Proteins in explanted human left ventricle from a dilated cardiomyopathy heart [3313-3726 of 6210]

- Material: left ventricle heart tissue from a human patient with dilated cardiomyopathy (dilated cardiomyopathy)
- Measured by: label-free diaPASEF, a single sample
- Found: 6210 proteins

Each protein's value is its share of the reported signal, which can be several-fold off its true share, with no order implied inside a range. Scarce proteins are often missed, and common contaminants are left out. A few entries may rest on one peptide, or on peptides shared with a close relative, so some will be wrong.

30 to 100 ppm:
ACACB (Acetyl-CoA carboxylase 2); ACOX2 (Peroxisomal acyl-coenzyme A oxidase 2); AKAP1 (A-kinase anchor protein 1, mitochondrial); APOBEC3C (DNA dC->dU-editing enzyme APOBEC-3C); ARHGEF2 (Rho guanine nucleotide exchange factor 2); ASPSCR1 (Tether containing UBX domain for GLUT4); BCAS2 (Pre-mRNA-splicing factor SPF27); C15orf61 (Uncharacterized protein C15orf61); CACNA1C (Voltage-dependent L-type calcium channel subunit alpha-1C); CD163 (Scavenger receptor cysteine-rich type 1 protein M130); CLIP1 (CAP-Gly domain-containing linker protein 1).
COMMD4 (COMM domain-containing protein 4); COX18 (Cytochrome c oxidase assembly protein COX18, mitochondrial); DCTN3 (Dynactin subunit 3); DIP2B (Disco-interacting protein 2 homolog B); EFHD1 (EF-hand domain-containing protein D1); ELMO2 (Engulfment and cell motility protein 2); ELP3 (Elongator complex protein 3); ERO1A (ERO1-like protein alpha); FHIT (Bis(5'-adenosyl)-triphosphatase); FNTA (Protein farnesyltransferase/geranylgeranyltransferase type-1 subunit alpha); FXR2 (RNA-binding protein FXR2).
GIMAP8 (GTPase IMAP family member 8); GOPC (Golgi-associated PDZ and coiled-coil motif-containing protein); HECTD1 (E3 ubiquitin-protein ligase HECTD1); ICA1 (Islet cell autoantigen 1); INA (Alpha-internexin); JAM2 (Junctional adhesion molecule B); KCNH2 (Voltage-gated inwardly rectifying potassium channel KCNH2); KIAA1217 (Sickle tail protein homolog); KIF28P (Kinesin-like protein KIF28P); LRBA (Lipopolysaccharide-responsive and beige-like anchor protein); LUZP1 (Leucine zipper protein 1).
MAGED2 (Melanoma-associated antigen D2); MAPK8IP3 (C-Jun-amino-terminal kinase-interacting protein 3); METTL15 (12S rRNA N(4)-cytidine methyltransferase METTL15); MRAS (Ras-related protein M-Ras); MROH1 (Maestro heat-like repeat-containing protein family member 1); MYO1E (Unconventional myosin-Ie); PCDH1 (Protocadherin-1); PLD3 (5'-3' exonuclease PLD3); PMF1 (Polyamine-modulated factor 1); PMVK (Phosphomevalonate kinase); PPP6C (Serine/threonine-protein phosphatase 6 catalytic subunit).
PRRC1 (Protein PRRC1); PTK2 (Focal adhesion kinase 1); PYM1 (Partner of Y14 and mago); RAB2B (Ras-related protein Rab-2B); RAB31/RAB22A (Ras-related protein Rab-31); RABGEF1 (Rab5 GDP/GTP exchange factor); RNF32 (RING finger protein 32); SH3BP5L (SH3 domain-binding protein 5-like); SLC39A7 (Zinc transporter SLC39A7); SMIM15 (Small integral membrane protein 15); SPMIP8 (Sperm microtubule inner protein 8).
SRRM2 (Serine/arginine repetitive matrix protein 2); STX16 (Syntaxin-16); TMEM68 (DGAT1/2-independent enzyme synthesizing storage lipids).

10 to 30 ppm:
AAAS (Aladin); ABHD12 (Lysophosphatidylserine lipase ABHD12); ABLIM2 (Actin-binding LIM protein 2); ACAT2 (Acetyl-CoA acetyltransferase, cytosolic); ACOX1 (Peroxisomal acyl-coenzyme A oxidase 1); ADPGK (ADP-dependent glucokinase); AGFG2 (Arf-GAP domain and FG repeat-containing protein 2); AGO4 (Protein argonaute-4); AHCYL1 (S-adenosylhomocysteine hydrolase-like protein 1); AKR1C2 (Aldo-keto reductase family 1 member C2); AKT1 (RAC-alpha serine/threonine-protein kinase); AKT1S1 (Proline-rich AKT1 substrate 1); ALKBH7 (Alpha-ketoglutarate-dependent dioxygenase alkB homolog 7, mitochondrial); ALS2 (Alsin); ANG (Angiogenin); ANKMY2 (Ankyrin repeat and MYND domain-containing protein 2); ANP32E (Acidic leucine-rich nuclear phosphoprotein 32 family member E); ANPEP (Aminopeptidase N); APIP (Methylthioribulose-1-phosphate dehydratase); APOC1 (Apolipoprotein C-I); ARFIP1 (Arfaptin-1); ARHGEF10/ARHGEF10L (Rho guanine nucleotide exchange factor 10); ARHGEF12 (Rho guanine nucleotide exchange factor 12); ARHGEF17 (Rho guanine nucleotide exchange factor 17); ARL15 (ADP-ribosylation factor-like protein 15); ARSB (Arylsulfatase B).
ATG9A (Autophagy-related protein 9A); ATP13A1 (Endoplasmic reticulum transmembrane helix translocase); ATP5MJ (ATP synthase F(0) complex subunit j, mitochondrial); BACC1 (BPTF-associated chromatin complex component 1); BAZ1B (Tyrosine-protein kinase BAZ1B); BCCIP (BRCA2 and CDKN1A-interacting protein); BDH2 (Dehydrogenase/reductase SDR family member 6); BID (BH3-interacting domain death agonist); BIRC6 (Dual E2 ubiquitin-conjugating enzyme/E3 ubiquitin-protein ligase BIRC6); BROX (BRO1 domain-containing protein BROX); BTNL9 (Butyrophilin-like protein 9); C1orf198 (Uncharacterized protein C1orf198); C1orf43 (Protein C1orf43); C1QA (Complement C1q subcomponent subunit A); C1QB (Complement C1q subcomponent subunit B); C1S (Complement C1s subcomponent); CARM1 (Histone-arginine methyltransferase CARM1); CCDC90B (Coiled-coil domain-containing protein 90B, mitochondrial); CCDC91 (Coiled-coil domain-containing protein 91); CCDC93 (Coiled-coil domain-containing protein 93); CD300LG (CMRF35-like molecule 9); CDK4 (Cyclin-dependent kinase 4); CDK5RAP2 (CDK5 regulatory subunit-associated protein 2); CDV3 (Protein CDV3 homolog); CHAMP1 (Chromosome alignment-maintaining phosphoprotein 1); CHMP4A (Charged multivesicular body protein 4a).
CIAO2B (Cytosolic iron-sulfur assembly component 2B); CNOT3 (CCR4-NOT transcription complex subunit 3); COA5 (Cytochrome c oxidase assembly factor 5); COMMD9 (COMM domain-containing protein 9); COX7C (Cytochrome c oxidase subunit 7C, mitochondrial); CPTP (Ceramide-1-phosphate transfer protein); CRIP1 (Cysteine-rich protein 1); CSNK1D/CSNK1E (Casein kinase I isoform delta); CSNK2B (Casein kinase II subunit beta); CSTF2T (Cleavage stimulation factor subunit 2 tau variant); CSTF3 (Cleavage stimulation factor subunit 3); CTSA (Lysosomal protective protein); CTSL (Procathepsin L); CUX1 (Homeobox protein cut-like 1); CYFIP2 (Cytoplasmic FMR1-interacting protein 2); CYP20A1 (Cytochrome P450 20A1); DAPK1 (Death-associated protein kinase 1); DAPK3 (Death-associated protein kinase 3); DCPS (m7GpppX diphosphatase); DDX18 (ATP-dependent RNA helicase DDX18); DFFA (DNA fragmentation factor subunit alpha); DIS3L2 (DIS3-like exonuclease 2); DNAJC19 (Mitochondrial import inner membrane translocase subunit TIM14); DNAJC9 (DnaJ homolog subfamily C member 9); DOCK2 (Dedicator of cytokinesis protein 2); DPP4 (Dipeptidyl peptidase 4).
EEFSEC (Selenocysteine-specific elongation factor); ELP1 (Elongator complex protein 1); EMC2 (ER membrane protein complex subunit 2); EPHB4 (Ephrin type-B receptor 4); EPS8 (Epidermal growth factor receptor kinase substrate 8); EXOC6B (Exocyst complex component 6B); EXOC7 (Exocyst complex component 7); F11R (Junctional adhesion molecule A); FAM169A (Soluble lamin-associated protein of 75 kDa); FARS2 (Phenylalanine--tRNA ligase, mitochondrial); FBXO22 (F-box only protein 22); FIP1L1 (Pre-mRNA 3'-end-processing factor FIP1); FKBP15 (FK506-binding protein 15); FKBP7 (Peptidyl-prolyl cis-trans isomerase FKBP7); FNBP1 (Formin-binding protein 1); FTO (Alpha-ketoglutarate-dependent dioxygenase FTO); GALNT16 (Polypeptide N-acetylgalactosaminyltransferase 16); GALNT17 (Polypeptide N-acetylgalactosaminyltransferase 17); GALNT2 (Polypeptide N-acetylgalactosaminyltransferase 2); GATC (Glutamyl-tRNA(Gln) amidotransferase subunit C, mitochondrial); GBF1 (Golgi-specific brefeldin A-resistance guanine nucleotide exchange factor 1); GDPGP1 (GDP-D-glucose phosphorylase 1); GFOD1 (Glucose-fructose oxidoreductase domain-containing protein 1); GFUS (GDP-L-fucose synthase); GGH (Gamma-glutamyl hydrolase); GMFG (Glia maturation factor gamma).
GNPAT (Dihydroxyacetone phosphate acyltransferase); GPX8 (Probable glutathione peroxidase 8); GTF2F1 (General transcription factor IIF subunit 1); GTPBP1 (GTP-binding protein 1); HCFC1 (Host cell factor 1); HCLS1 (Hematopoietic lineage cell-specific protein); HERC4 (Probable E3 ubiquitin-protein ligase HERC4); HINT3 (Adenosine 5'-monophosphoramidase HINT3); HMBS (Porphobilinogen deaminase); HMCN2 (Hemicentin-2); HYI (Putative hydroxypyruvate isomerase); IER3IP1 (Immediate early response 3-interacting protein 1); IFI30 (Gamma-interferon-inducible lysosomal thiol reductase); IFT25 (Intraflagellar transport protein 25 homolog); IGKV1D-13/IGKV1-13 (Immunoglobulin kappa variable 1D-13); IGLV1-47 (Immunoglobulin lambda variable 1-47); IGLV2-18 (Immunoglobulin lambda variable 2-18); IKBKB (Inhibitor of nuclear factor kappa-B kinase subunit beta); IKBKG (NF-kappa-B essential modulator); ILKAP (Integrin-linked kinase-associated serine/threonine phosphatase 2C); IMPDH2 (Inosine-5'-monophosphate dehydrogenase 2); INF2 (Inverted formin-2); INPP4A (Inositol polyphosphate-4-phosphatase type I A); IPO11 (Importin-11); IPO8 (Importin-8); IRF2BP2 (Interferon regulatory factor 2-binding protein 2).
IRGQ (Immunity-related GTPase family Q protein); ITIH5 (Inter-alpha-trypsin inhibitor heavy chain H5); IWS1 (Protein IWS1 homolog); KIAA1671 (Uncharacterized protein KIAA1671); KIF13A/KIF13B (Kinesin-like protein KIF13A); LAMP1 (Lysosome-associated membrane glycoprotein 1); LARP1 (La-related protein 1); LARP1B/LARP1 (La-related protein 1B); LIMD1 (LIM domain-containing protein 1); LLGL1 (Lethal(2) giant larvae protein homolog 1); LPAR1 (Lysophosphatidic acid receptor 1); LRCH1 (Leucine-rich repeat and calponin homology domain-containing protein 1); LRRC40 (Leucine-rich repeat-containing protein 40); LSM14B (Protein LSM14 homolog B); LSM8 (U6 snRNA-associated Sm-like protein LSm8); LXN (Latexin); MAGI1 (Membrane-associated guanylate kinase, WW and PDZ domain-containing protein 1); MALSU1 (Mitochondrial assembly of ribosomal large subunit protein 1); MATN2 (Matrilin-2); MCM2 (DNA replication licensing factor MCM2); MCM3 (DNA replication licensing factor MCM3); MFAP1 (Microfibrillar-associated protein 1); MFF (Mitochondrial fission factor); MICAL3 ([F-actin]-monooxygenase MICAL3); MID1 (E3 ubiquitin-protein ligase Midline-1); MINDY1 (Ubiquitin carboxyl-terminal hydrolase MINDY-1).
MINPP1 (Multiple inositol polyphosphate phosphatase 1); MKRN2 (E3 ubiquitin-protein ligase makorin-2); MLF1 (Myeloid leukemia factor 1); MRPL13 (Large ribosomal subunit protein uL13m); MRPL20 (Large ribosomal subunit protein bL20m); MRPL30 (Large ribosomal subunit protein uL30m); MRPL53 (Large ribosomal subunit protein mL53); MRPL57 (Large ribosomal subunit protein mL63); MRPS12 (Small ribosomal subunit protein uS12m); MRPS24 (Small ribosomal subunit protein uS3m); MRPS26 (Small ribosomal subunit protein mS26); MRPS33 (Small ribosomal subunit protein mS33); MTA2 (Metastasis-associated protein MTA2); MTHFS (5-formyltetrahydrofolate cyclo-ligase); MTMR9 (Myotubularin-related protein 9); MYBBP1A (Myb-binding protein 1A); MYEF2 (Myelin expression factor 2); MYO1F/MYO1E (Unconventional myosin-If); MZT2B/MZT2A (Mitotic-spindle organizing protein 2B); NAA20 (N-alpha-acetyltransferase 20); NBR1 (Next to BRCA1 gene 1 protein); NECTIN2 (Nectin-2); NEDD4 (E3 ubiquitin-protein ligase NEDD4); NEGR1 (Neuronal growth regulator 1); NFIC/NFIA (Nuclear factor 1 C-type); NHP2 (H/ACA ribonucleoprotein complex subunit 2).
NR4A2 (Nuclear receptor subfamily 4 group A member 2); NUB1 (NEDD8 ultimate buster 1); NUDT6 (Nucleoside diphosphate-linked moiety X motif 6); NUMB (Protein numb homolog); NUP155 (Nuclear pore complex protein Nup155); OAT (Ornithine aminotransferase, mitochondrial); OVCA2 (Esterase OVCA2); OXR1 (Oxidation resistance protein 1); PDCD10 (Programmed cell death protein 10); PDF (Peptide deformylase, mitochondrial); PDGFRB (Platelet-derived growth factor receptor beta); PERP (p53 apoptosis effector related to PMP-22); PFDN1 (Prefoldin subunit 1); PGPEP1 (Pyroglutamyl-peptidase 1); PHACTR2 (Phosphatase and actin regulator 2); PHKG2 (Phosphorylase b kinase gamma catalytic chain, liver/testis isoform); PIGBOS1 (Protein PIGBOS1); PIGK (GPI-anchor transamidase); PIK3C3 (Phosphatidylinositol 3-kinase catalytic subunit type 3); PIP4K2A (Phosphatidylinositol 5-phosphate 4-kinase type-2 alpha); PIP5K1C/PIP5K1A (Phosphatidylinositol 4-phosphate 5-kinase type-1 gamma); PLCB4 (1-phosphatidylinositol 4,5-bisphosphate phosphodiesterase beta-4); PLCG1 (1-phosphatidylinositol 4,5-bisphosphate phosphodiesterase gamma-1); PLEKHA1 (Pleckstrin homology domain-containing family A member 1); PLEKHM2 (Pleckstrin homology domain-containing family M member 2); PLPP1 (Phospholipid phosphatase 1).
PLPP7 (Inactive phospholipid phosphatase 7); POLDIP3 (Polymerase delta-interacting protein 3); POLG (DNA polymerase subunit gamma-1); PPID (Peptidyl-prolyl cis-trans isomerase D); PPM1K (Protein phosphatase Mn(2+)-dependent 1K); PPP2R5B (Serine/threonine-protein phosphatase 2A 56 kDa regulatory subunit beta isoform); PPP3CA (Protein phosphatase 3 catalytic subunit alpha); PPP3CC (Serine/threonine-protein phosphatase 2B catalytic subunit gamma isoform); PPP4R1 (Serine/threonine-protein phosphatase 4 regulatory subunit 1); PPTC7 (Protein phosphatase PTC7 homolog); PREB (Guanine nucleotide-exchange factor SEC12); PRPF39 (Pre-mRNA-processing factor 39); PRPF40A (Pre-mRNA-processing factor 40 homolog A); PRTN3 (Myeloblastin); PRX (Periaxin); PSMB8 (Proteasome subunit beta type-8); PSPH (Phosphoserine phosphatase); PTGIS (Prostacyclin synthase); PTPRG (Receptor-type tyrosine-protein phosphatase gamma); PUDP (Pseudouridine-5'-phosphatase); QRSL1 (Glutamyl-tRNA(Gln) amidotransferase subunit A, mitochondrial); QTRT1 (Queuine tRNA-ribosyltransferase catalytic subunit 1); RAB23 (Ras-related protein Rab-23); RAB29/RAB32 (Ras-related protein Rab-7L1); RAB8B (Ras-related protein Rab-8B); RABEP2 (Rab GTPase-binding effector protein 2).
RABGAP1 (Rab GTPase-activating protein 1); RAD50 (DNA repair protein RAD50); RAI14 (Ankycorbin); RANBP6 (Ran-binding protein 6); RAP2A (Ras-related protein Rap-2a); RBFA (Putative ribosome-binding factor A, mitochondrial); RBM12 (RNA-binding protein 12); RBM26/RBM27 (RNA-binding protein 26); RCSD1 (CapZ-interacting protein); RFC5 (Replication factor C subunit 5); RFLNB (Refilin-B); RHEB (GTP-binding protein Rheb); RMDN2 (Regulator of microtubule dynamics protein 2); ROCK1 (Rho-associated protein kinase 1); RRM1 (Ribonucleoside-diphosphate reductase large subunit); RRM2B (Ribonucleoside-diphosphate reductase subunit M2 B); S100A6 (Protein S100-A6); SART1 (U4/U6.U5 tri-snRNP-associated protein 1); SCAMP1 (Secretory carrier-associated membrane protein 1); SDF2L1 (Stromal cell-derived factor 2-like protein 1); SEC16A (Protein transport protein Sec16A); SELENOT (Thioredoxin reductase-like selenoprotein T); SF3B5 (Splicing factor 3B subunit 5); SF3B6 (Splicing factor 3B subunit 6); SH3BGRL2 (SH3 domain-binding glutamic acid-rich-like protein 2); SH3GL2 (Endophilin-A1).
SHOC2 (Leucine-rich repeat protein SHOC-2); SIRT2 (NAD-dependent protein deacetylase sirtuin-2); SLAIN2 (SLAIN motif-containing protein 2); SLC12A2 (Solute carrier family 12 member 2); SLC12A4 (Solute carrier family 12 member 4); SLC25A19 (Mitochondrial thiamine pyrophosphate carrier); SLC27A4 (Long-chain fatty acid transport protein 4); SLC33A1 (Acetyl-coenzyme A transporter 1); SLC4A2/SLC4A3 (Anion exchange protein 2); SLC9A1 (Sodium/hydrogen exchanger 1); SMAD4 (Mothers against decapentaplegic homolog 4); SMAP1 (Stromal membrane-associated protein 1); SMARCC2 (SWI/SNF complex subunit SMARCC2); SMC3 (Structural maintenance of chromosomes protein 3); SMIM8 (Small integral membrane protein 8); SMURF1 (E3 ubiquitin-protein ligase SMURF1); SNAP23 (Synaptosomal-associated protein 23); SNTB1 (Beta-1-syntrophin); SPNS1 (Protein spinster homolog 1); SPRYD7 (SPRY domain-containing protein 7); SPTA1 (Spectrin alpha chain, erythrocytic 1); SPTLC1 (Serine palmitoyltransferase 1); SRP54 (Signal recognition particle subunit SRP54); SRRT (Serrate RNA effector molecule homolog); SSC5D (Soluble scavenger receptor cysteine-rich domain-containing protein SSC5D); STAB1 (Stabilin-1).
STAM2/STAM (Signal transducing adapter molecule 2); STAMBP (STAM-binding protein); STIM1 (Stromal interaction molecule 1); STK3 (Serine/threonine-protein kinase 3); STRIP1 (Striatin-interacting protein 1); STX5 (Syntaxin-5); STX8 (Syntaxin-8); SUPT16H (FACT complex subunit SPT16); SUPT5H (Transcription elongation factor SPT5); TACC1 (Transforming acidic coiled-coil-containing protein 1); TACC2 (Transforming acidic coiled-coil-containing protein 2); TBC1D24 (TBC1 domain family member 24); TBC1D5 (TBC1 domain family member 5); TBCC (Tubulin-specific chaperone C); TBCD (Tubulin-specific chaperone D); TBK1 (Serine/threonine-protein kinase TBK1); TBL2 (Transducin beta-like protein 2); TCOF1 (Treacle protein); TES (Testin); TEX264 (Testis-expressed protein 264); TFCP2 (Alpha-globin transcription factor CP2); THOC3 (THO complex subunit 3); TIMM22 (Mitochondrial import inner membrane translocase subunit Tim22); TIMM29 (Mitochondrial import inner membrane translocase subunit Tim29); TIMM8A (Mitochondrial import inner membrane translocase subunit Tim8 A); TLCD4 (TLC domain-containing protein 4).
TMEM106B (Transmembrane protein 106B); TMEM11 (Transmembrane protein 11, mitochondrial); TMEM38A (Trimeric intracellular cation channel type A); TNNI3K (Serine/threonine-protein kinase TNNI3K); TOR1A (Torsin-1A); TP53BP1 (TP53-binding protein 1); TPD52L1 (Tumor protein D53); TPRKB (EKC/KEOPS complex subunit TPRKB); TPSB2/TPSAB1 (Tryptase beta-2); TRAFD1 (TRAF-type zinc finger domain-containing protein 1); TRAM1 (Translocating chain-associated membrane protein 1); TRAPPC2L (Trafficking protein particle complex subunit 2-like protein); TRAPPC6B (Trafficking protein particle complex subunit 6B); TRIM72 (Tripartite motif-containing protein 72); TRIP6 (Thyroid receptor-interacting protein 6); TTC39A (Tetratricopeptide repeat protein 39A); UACA (Uveal autoantigen with coiled-coil domains and ankyrin repeats); UBA2 (SUMO-activating enzyme subunit 2); UBAC1 (Ubiquitin-associated domain-containing protein 1); UBE2D3/UBE2D2 (Ubiquitin-conjugating enzyme E2 D3); UBE2E3/UBE2E2 (Ubiquitin-conjugating enzyme E2 E3); UBE2Q1 (Ubiquitin-conjugating enzyme E2 Q1); UBE2R2 (Ubiquitin-conjugating enzyme E2 R2); UFC1 (Ubiquitin-fold modifier-conjugating enzyme 1); USP10 (Ubiquitin carboxyl-terminal hydrolase 10); USP11 (Ubiquitin carboxyl-terminal hydrolase 11).
USP19 (Ubiquitin carboxyl-terminal hydrolase 19); USP39 (Ubiquitin carboxyl-terminal hydrolase 39); VCPIP1 (Deubiquitinating protein VCPIP1); VEZF1 (Vascular endothelial zinc finger 1); VPS18 (Vacuolar protein sorting-associated protein 18 homolog); VPS33B (Vacuolar protein sorting-associated protein 33B); VPS4A (Vacuolar protein sorting-associated protein 4A); WASH6P (WAS protein family homolog 6); WASHC5 (WASH complex subunit 5); WDR12 (Ribosome biogenesis protein WDR12); WDR26 (WD repeat-containing protein 26); WDR37 (WD repeat-containing protein 37); WDR5 (WD repeat-containing protein 5); XRN2 (5'-3' exoribonuclease 2); ZC3HAV1L (Zinc finger CCCH-type antiviral protein 1-like); ZER1 (Protein zer-1 homolog); ZMYND8 (MYND-type zinc finger-containing chromatin reader ZMYND8); ZPR1 (Zinc finger protein ZPR1).